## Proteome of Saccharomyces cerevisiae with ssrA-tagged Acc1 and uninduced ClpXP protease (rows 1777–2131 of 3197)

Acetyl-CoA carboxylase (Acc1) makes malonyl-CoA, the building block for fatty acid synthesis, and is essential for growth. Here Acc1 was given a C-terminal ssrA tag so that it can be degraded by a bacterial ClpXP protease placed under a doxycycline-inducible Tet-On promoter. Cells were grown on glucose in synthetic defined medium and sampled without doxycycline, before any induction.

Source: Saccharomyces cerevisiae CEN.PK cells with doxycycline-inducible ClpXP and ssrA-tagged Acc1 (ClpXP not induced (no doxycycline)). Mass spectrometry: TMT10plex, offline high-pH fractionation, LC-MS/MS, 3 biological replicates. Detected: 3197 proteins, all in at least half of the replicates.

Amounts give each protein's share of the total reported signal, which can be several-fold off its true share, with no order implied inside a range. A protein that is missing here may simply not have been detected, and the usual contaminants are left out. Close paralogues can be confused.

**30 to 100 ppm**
  ARS-binding factor 1 (ABF1)
  SAGA complex subunit ADA2 (ADA2)
  ATPase expression protein 3 (AEP3)
  ADP-ribosylation factor GTPase-activating protein effector protein 2 (AGE2)
  Probable oxidoreductase AIM17 (AIM17)
  Altered inheritance of mitochondria protein 6 (AIM6)
  Altered inheritance of mitochondria protein 9, mitochondrial (AIM9)
  Chitobiosyldiphosphodolichol beta-mannosyltransferase (ALG1)
  Dolichyl pyrophosphate Man9GlcNAc2 alpha-1,3-glucosyltransferase (ALG6)
  Arrestin-related trafficking adapter 3 (ALY2)
  Mannan polymerase II complex ANP1 subunit (ANP1)
  DNA damage tolerance protein RHC31 (AOS1)
  AP-2 complex subunit beta (APL1)
  AP-1 complex subunit sigma-1 (APS1)
  Actin-related protein 2/3 complex subunit 3 (ARC18)
  Actin-related protein 2/3 complex subunit 4 (ARC19)
  ERAD-associated E3 ubiquitin-protein ligase ASI1 (ASI1)
  Activator of SKN7 protein 10 (ASK10)
  L-asparaginase 1 (ASP1)
  Late secretory pathway protein AVL9 (AVL9)
  Vacuolar amino acid transporter 3 (AVT3)
  Protein BCH1 (BCH1)
  GTPase-GDP dissociation stimulator BEM4 (BEM4)
  Geranylgeranyl transferase type-2 subunit beta (BET2)
  Bud neck protein 5 (BNI5)
  Protein transport protein BOS1 (BOS1)
  Beige protein homolog 1 (BPH1)
  Condensin complex subunit 2 (BRN1)
  Vacuolar-sorting protein BRO1 (BRO1)
  Bypass of stop codon protein 6 (BSC6)
  EKC/KEOPS complex subunit BUD32 (BUD32)
  Bud site selection protein 6 (BUD6)
  Bud site selection protein 7 (BUD7)
  Ubiquitin ligase-binding protein BUL1 (BUL1)
  Coenzyme A biosynthesis protein 3 (CAB3)
  Dephospho-CoA kinase CAB5 (CAB5)
  Protein CAF130 (CAF130)
  Protein CCC1 (CCC1)
  Tyrosine-protein phosphatase CDC14 (CDC14)
  Anaphase-promoting complex subunit CDC16 (CDC16)
  Thymidylate synthase (CDC21)
  Geranylgeranyl transferase type-1 subunit beta (CDC43)
  DNA ligase 1 (CDC9)
  Chitin synthase 2 (CHS2)
  Kinesin-like protein CIN8 (CIN8)
  Probable electron transfer flavoprotein subunit beta (CIR1)
  Probable electron transfer flavoprotein-ubiquinone oxidoreductase, mitochondrial (CIR2)
  Citrate synthase, peroxisomal (CIT2)
  COX assembly mitochondrial protein 2 (CMC2)
  Calcium/calmodulin-dependent protein kinase I (CMK1)
  Chaotic nuclear migration protein 67 (CNM67)
  Cytochrome c oxidase assembly factor 1 (COA1)
  Cofilin (COF1)
  Conserved oligomeric Golgi complex subunit 5 (COG5)
  Conserved oligomeric Golgi complex subunit 8 (COG8)
  Cytochrome b-c1 complex subunit 1, mitochondrial (COR1)
  Cytochrome c oxidase subunit 6, mitochondrial (COX6)
  Transcriptional regulator CRZ1 (CRZ1)
  Calcium permeable stress-gated cation channel 1 (CSC1)
  Protein CSF1 (CSF1)
  Mannosyl phosphorylinositol ceramide synthase regulatory protein CSG2 (CSG2)
  DNA polymerase alpha-binding protein (CTF4)
  Cullin-3 (CUL3)
  Pre-mRNA-splicing factor CWC22 (CWC22)
  Mannosyl-oligosaccharide glucosidase (CWH41)
  General transcriptional corepressor CYC8 (CYC8)
  Allantoicase (DAL2)
  Cell cycle protein kinase DBF2 (DBF2)
  Serine/threonine-protein kinase DBF20 (DBF20)
  ATP-dependent RNA helicase DBP8 (DBP8)
  DNA damage-inducible protein 1 (DDI1)
  Diphosphoinositol polyphosphate phosphohydrolase DDP1 (DDP1)
  Mannan endo-1,6-alpha-mannosidase DFG5 (DFG5)
  E3 ubiquitin-protein ligase DMA1 (DMA1)
  Probable phospholipid-transporting ATPase DNF3 (DNF3)
  Diacylglycerol pyrophosphate phosphatase 1 (DPP1)
  D-serine dehydratase (DSD1)
  Deoxyhypusine synthase (DYS1)
  Protein ECM3 (ECM3)
  Ethanolamine-phosphate cytidylyltransferase (ECT1)
  EH domain-containing and endocytosis protein 1 (EDE1)
  Endoplasmic reticulum membrane protein complex subunit 10 (EMC10)
  Epsin-2 (ENT2)
  Ergosterol biosynthesis protein 29 (ERG29)
  Protein ERP2 (ERP2)
  Silent chromatin protein ESC1 (ESC1)
  Pre-rRNA-processing protein ESF2 (ESF2)
  Enhancer of translation termination 1 (ETT1)
  Exocyst complex component EXO84 (EXO84)
  ER export of PMA1 protein 1 (EXP1)
  ATP-dependent RNA helicase FAL1 (FAL1)
  Fork head protein homolog 1 (FKH1)
  DNA replication fork-blocking protein FOB1 (FOB1)
  Flippase kinase 1 (FPK1)
  Small ribosomal subunit protein mS41 (FYV4)
  Protein FYV6 (FYV6)
  rRNA-processing protein FYV7 (FYV7)
  Mitofusin FZO1 (FZO1)
  Translation initiation factor eIF2B subunit gamma (GCD1)
  Mitochondrial Rho GTPase 1 (GEM1)
  Golgi to ER traffic protein 2 (GET2)
  GLC7-interacting protein 3 (GIP3)
  Glucokinase-1 (GLK1)
  Glyoxalase I (GLO1)
  Golgi SNAP receptor complex member 1 (GOS1)
  Glycerophosphocholine acyltransferase 1 (GPC1)
  Glycerol-3-phosphate dehydrogenase [NAD(+)] 2, mitochondrial (GPD2)
  Glycogen phosphorylase (GPH1)
  GPI mannosyltransferase 3 (GPI10)
  N-acetylglucosaminyl-phosphatidylinositol de-N-acetylase (GPI12)
  GPI ethanolamine phosphate transferase 3 (GPI13)
  GPI mannosyltransferase 1 (GPI14)
  NADPH-dependent methylglyoxal reductase GRE2 (GRE2)
  Glycogen [starch] synthase isoform 2 (GSY2)
  Probable GTPase-activating protein GYL1 (GYL1)
  Uroporphyrinogen-III synthase (HEM4)
  Acetyl-CoA carboxylase, mitochondrial (HFA1)
  Imidazoleglycerol-phosphate dehydratase (HIS3)
  High mobility group protein 1 (HMO1)
  Protein arginine N-methyltransferase 1 (HMT1)
  Heme-binding protein HMX1 (HMX1)
  Putative glycosyltransferase HOC1 (HOC1)
  Hypoxanthine-guanine phosphoribosyltransferase (HPT1)
  Nuclear polyadenylated RNA-binding protein 4 (HRP1)
  U2 snRNP component HSH155 (HSH155)
  Probable serine/threonine-protein kinase HSL1 (HSL1)
  SVP1-like protein 2 (HSV2)
  Histone H2B.1 (HTB1)
  Protein HYM1 (HYM1)
  Isopentenyl-diphosphate delta-isomerase (IDI1)
  Ino eighty subunit 2 (IES2)
  Chromatin-remodeling complex subunit IES6 (IES6)
  Translation initiation factor IF-2, mitochondrial (IFM1)
  mRNA stability protein IGO2 (IGO2)
  Oligo-1,6-glucosidase IMA1 (IMA1)
  ISWI one complex protein 3 (IOC3)
  Inhibitory regulator protein IRA2 (IRA2)
  Cohesin subunit SCC3 (IRR1)
  Vacuolar protein sorting-associated protein IST1 (IST1)
  Imitation switch two complex protein 1 (ITC1)
  tRNA N6-adenosine threonylcarbamoyltransferase (KAE1)
  Dihydrolipoyllysine-residue succinyltransferase component of 2-oxoglutarate dehydrogenase complex, mitochondrial (KGD2)
  Serine/threonine-protein kinase KIN4 (KIN4)
  Mannosyltransferase KTR6 (KTR6)
  Cullin-associated NEDD8-dissociated protein 1 homolog (LAG2)
  Protein LAS1 (LAS1)
  Dihydrosphingosine 1-phosphate phosphatase LCB3 (LCB3)
  Lipid droplet phospholipase 1 (LPL1)
  Phospholipid:diacylglycerol acyltransferase (LRO1)
  Succinate--CoA ligase [ADP-forming] subunit beta, mitochondrial (LSC2)
  LSM1-LSM7 complex subunit LSM1 (LSM1)
  Protein LTO1 (LTO1)
  Spindle assembly checkpoint component MAD1 (MAD1)
  Protein MAM3 (MAM3)
  Methionine aminopeptidase 2 (MAP2)
  Mitochondrial-processing peptidase subunit alpha (MAS2)
  DNA replication licensing factor MCM4 (MCM4)
  Minichromosome maintenance protein 5 (MCM5)
  GTPase-activating protein GYP2 (MDR1)
  Elongation factor G, mitochondrial (MEF1)
  MAP-homologous protein 1 (MHP1)
  DNA polymerase gamma (MIP1)
  Mitochondrial intermembrane space cysteine motif-containing protein MIX23 (MIX23)
  Probable alpha-1,6-mannosyltransferase MNN11 (MNN11)
  Alpha-1,3-mannosyltransferase MNT3 (MNT3)
  TATA-binding protein-associated factor MOT1 (MOT1)
  Protein MPA43 (MPA43)
  Protein disulfide-isomerase MPD1 (MPD1)
  Small ribosomal subunit protein uS14m (MRP2)
  Large ribosomal subunit protein mL46 (MRPL17)
  Large ribosomal subunit protein uL13m (MRPL23)
  Large ribosomal subunit protein mL44 (MRPL3)
  Large ribosomal subunit protein uL3m (MRPL9)
  Small ribosomal subunit protein uS15m (MRPS28)
  Rab proteins geranylgeranyltransferase component A (MRS6)
  Aspartate--tRNA ligase, mitochondrial (MSD1)
  Protein MSS51, mitochondrial (MSS51)
  mRNA transport regulator MTR10 (MTR10)
  Kinetochore-associated protein MTW1 (MTW1)
  H/ACA ribonucleoprotein complex non-core subunit NAF1 (NAF1)
  Leucine--tRNA ligase, mitochondrial (NAM2)
  Nucleosome assembly protein (NAP1)
  Cytosolic Fe-S cluster assembly factor NAR1 (NAR1)
  N-terminal acetyltransferase B complex catalytic subunit NAT3 (NAT3)
  Nucleolar complex protein 4 (NOC4)
  Nucleolar protein 6 (NOP6)
  Stress response protein NST1 (NST1)
  Nucleoporin NUP116/NSP116 (NUP116)
  Nucleoporin NUP53 (NUP53)
  Vacuolar v-SNARE NYV1 (NYV1)
  Transcriptional repressor OPI1 (OPI1)
  Oxysterol-binding protein homolog 6 (OSH6)
  Dolichyl-diphosphooligosaccharide--protein glycosyltransferase subunit OST2 (OST2)
  Ubiquitin thioesterase OTU1 (OTU1)
  Phosphatidic acid phosphohydrolase 1 (PAH1)
  PAN2-PAN3 deadenylation complex subunit PAN3 (PAN3)
  3',5'-cyclic-nucleotide phosphodiesterase 2 (PDE2)
  NuA3 HAT complex component PDP3 (PDP3)
  Pore and endoplasmic reticulum protein of 33 kDa (PER33)
  Putative mitochondrial carrier protein PET8 (PET8)
  Peroxisomal ATPase PEX1 (PEX1)
  Peroxisome assembly protein 12 (PEX12)
  Peroxisomal membrane protein PEX13 (PEX13)
  6-phosphofructo-2-kinase 1 (PFK26)
  Cyclin-dependent protein kinase PHO85 (PHO85)
  Inorganic phosphate transporter PHO87 (PHO87)
  Very-long-chain (3R)-3-hydroxyacyl-CoA dehydratase PHS1 (PHS1)
  Phosphatidylinositol 4-kinase PIK1 (PIK1)
  [PSI+] induction protein 2 (PIN2)
  Serine/threonine-protein kinase PKH1 (PKH1)
  Serine/threonine-protein kinase PKH3 (PKH3)
  Protein PNS1 (PNS1)
  ADP-ribose 1''-phosphate phosphatase (POA1)
  Ribonucleases P/MRP protein subunit POP1 (POP1)
  Non-selective voltage-gated ion channel 1 (POR1)
  tRNA wybutosine-synthesizing protein 4 (PPM2)
  Serine/threonine-protein phosphatase PP-Z1 (PPZ1)
  Proteasome subunit beta type-4 (PRE1)
  Actin-regulating kinase PRK1 (PRK1)
  Pre-mRNA-splicing factor ATP-dependent RNA helicase PRP16 (PRP16)
  Pre-mRNA-splicing factor 8 (PRP8)
  Ribose-phosphate pyrophosphokinase 5 (PRS5)
  Tyrosine-protein phosphatase 3 (PTP3)
  Nuclear and cytoplasmic polyadenylated RNA-binding protein PUB1 (PUB1)
  DNA repair protein RAD14 (RAD14)
  DNA repair protein RAD2 (RAD2)
  DNA repair protein RAD59 (RAD59)
  Ras-like protein 2 (RAS2)
  Tubulin-specific chaperone A (RBL2)
  RNA-binding suppressor of PAS kinase protein 1 (RBS1)
  Recyclin-1 (RCY1)
  Thiosulfate sulfurtransferase RDL2, mitochondrial (RDL2)
  Coatomer subunit zeta (RET3)
  RFX-like DNA-binding protein RFX1 (RFX1)
  GTP-binding protein RHB1 (RHB1)
  Bifunctional protein RIB2 (RIB2)
  Telomere length regulator protein RIF1 (RIF1)
  pH-response regulator protein palA/RIM20 (RIM20)
  Serine/threonine-protein kinase RIO1 (RIO1)
  Cytochrome b-c1 complex subunit Rieske, mitochondrial (RIP1)
  Glucosidase 2 subunit alpha (ROT2)
  DNA-directed RNA polymerase III subunit RPC9 (RPC17)
  DNA-directed RNA polymerase III subunit RPC8 (RPC25)
  Ubiquitin carboxyl-terminal hydrolase RPN11 (RPN11)
  Small ribosomal subunit protein eS30A (RPS30A)
  Chromatin structure-remodeling complex protein RSC6 (RSC6)
  Pre-mRNA-splicing factor RSE1 (RSE1)
  Ribosome assembly protein RSM22, mitochondrial (RSM22)
  Regulator of Ty1 transposition protein 103 (RTT103)
  SNF1-activating kinase 1 (SAK1)
  Protein SCD6 (SCD6)
  Vesicle-associated membrane protein-associated protein SCS22 (SCS22)
  Succinate dehydrogenase [ubiquinone] cytochrome b subunit, mitochondrial (SDH3)
  Protein transport protein SEC13 (SEC13)
  Coatomer subunit epsilon (SEC28)
  Exocyst complex component SEC3 (SEC3)
  Integral membrane protein SED5 (SED5)
  Eisosome protein SEG1 (SEG1)
  Nucleoporin SEH1 (SEH1)
  Histone-lysine N-methyltransferase SET5 (SET5)
  Protein SFI1 (SFI1)
  SWI5-dependent HO expression protein 3 (SHE3)
  SWI5-dependent HO expression protein 4 (SHE4)
  Secretory component protein SHR3 (SHR3)
  Protein SIP5 (SIP5)
  Serine/threonine-protein phosphatase PP1-1 (SIT4)
  Transcription factor SKN7 (SKN7)
  Chitin synthase regulator SKT5 (SKT5)
  Protein SLG1 (SLG1)
  RQC trigger complex helicase SLH1 (SLH1)
  Pre-mRNA-splicing factor SLU7 (SLU7)
  Ubiquitin-like protein SMT3 (SMT3)
  Protein SMY2 (SMY2)
  Protein SOK2 (SOK2)
  6-phosphogluconolactonase-like protein 2 (SOL2)
  Spindle pole body component SPC42 (SPC42)
  S-adenosylmethionine decarboxylase proenzyme (SPE2)
  Signal recognition particle subunit SRP21 (SRP21)
  MAP kinase kinase kinase SSK2 (SSK2)
  Protein STE12 (STE12)
  Pheromone alpha factor receptor (STE2)
  Serine/threonine-protein kinase STE20 (STE20)
  Protein STU2 (STU2)
  Threonylcarbamoyl-AMP synthase (SUA5)
  RNA polymerase II transcriptional coactivator SUB1 (SUB1)
  Auxilin-like clathrin uncoating factor SWA2 (SWA2)
  SWR1-complex protein 4 (SWC4)
  Dolichyl-diphosphooligosaccharide--protein glycosyltransferase subunit SWP1 (SWP1)
  SWI/SNF global transcription activator complex subunit SWP82 (SWP82)
  Helicase SWR1 (SWR1)
  Small ribosomal subunit protein uS13m (SWS2)
  Alpha N-terminal protein methyltransferase 1 (TAE1)
  Transcription initiation factor TFIID subunit 1 (TAF1)
  SAGA complex/transcription factor TFIID complex subunit TAF5 (TAF5)
  Cell division cycle protein CDT1 (TAH11)
  TY1 enhancer activator (TEA1)
  Protein TED1 (TED1)
  Protein TEX1 (TEX1)
  General transcription and DNA repair factor IIH subunit TFB4 (TFB4)
  Triacylglycerol lipase 3 (TGL3)
  Eukaryotic translation initiation factor 3 subunit G (TIF35)
  Mitochondrial import inner membrane translocase subunit TIM17 (TIM17)
  Translation machinery-associated protein 22 (TMA22)
  Transmembrane 9 superfamily member 3 (TMN3)
  Trans-aconitate 3-methyltransferase (TMT1)
  Transcription initiation factor IIA subunit 2 (TOA2)
  Protein TOM71 (TOM71)
  Serine/threonine-protein kinase TOR2 (TOR2)
  cAMP-dependent protein kinase type 3 (TPK3)
  Anthranilate phosphoribosyltransferase (TRP4)
  3-ketodihydrosphingosine reductase TSC10 (TSC10)
  20S rRNA accumulation protein 4 (TSR4)
  Prephenate dehydrogenase [NADP(+)] (TYR1)
  Ubiquitin carboxyl-terminal hydrolase 10 (UBP10)
  Ubiquitin ligase complex F-box protein UFO1 (UFO1)
  Nonsense-mediated mRNA decay protein 3 (UPF3)
  Uridine kinase (URK1)
  Syntaxin VAM3 (VAM3)
  Vacuolar morphogenesis protein 7 (VAM7)
  Vacuolar cation-chloride cotransporter 1 (VHC1)
  V-type proton ATPase subunit c'' (VMA16)
  Vacuolar protein sorting-associated protein 20 (VPS20)
  Vacuolar protein sorting-associated protein 29 (VPS29)
  Vacuolar protein sorting-associated protein 45 (VPS45)
  Vacuolar protein sorting-associated protein 8 (VPS8)
  Weak acid resistance protein 1 (WAR1)
  Growth regulation protein (WHI2)
  Clathrin coat assembly protein AP180A (YAP1801)
  Carnitine O-acetyltransferase YAT2 (YAT2)
  Probable thioesterase YBR096W (YBR096W)
  NADPH-dependent alpha-keto amide reductase (YDL124W)
  F-box protein YDR131C (YDR131C)
  Uncharacterized mitochondrial outer membrane protein YDR381C-A (YDR381C-A)
  Endoplasmic reticulum transmembrane protein 3 (YET3)
  ATP-dependent kinase YFH7 (YFH7)
  Putative oligopeptide transporter YGL114W (YGL114W)
  Putative methyltransferase YGR283C (YGR283C)
  Putative uncharacterized protein YHR045W (YHR045W)
  Uncharacterized protein YHR202W (YHR202W)
  Protein YIM1 (YIM1)
  Uncharacterized protein YJL133C-A (YJL133C-A)
  Mitochondrial hydrolase YKR070W (YKR070W)
  FAS1 domain-containing protein YLR001C (YLR001C)
  Putative nucleotide-sugar transporter YMD8 (YMD8)
  Mitochondrial inner membrane i-AAA protease supercomplex subunit YME1 (YME1)
  Uncharacterized protein YML020W (YML020W)
  Asparagine synthetase domain-containing protein YML096W (YML096W)
  Uncharacterized protein YMR074C (YMR074C)
  Uncharacterized protein YMR209C (YMR209C)
  Dilute domain-containing protein YPR089W (YPR089W)
  Aldehyde reductase YPR1 (YPR1)
  Aspartic proteinase 3 (YPS1)
  UPF0744 protein YSC83 (YSC83)
  Calcium channel YVC1 (YVC1)
  Vacuolar zinc transporter ZRC1 (ZRC1)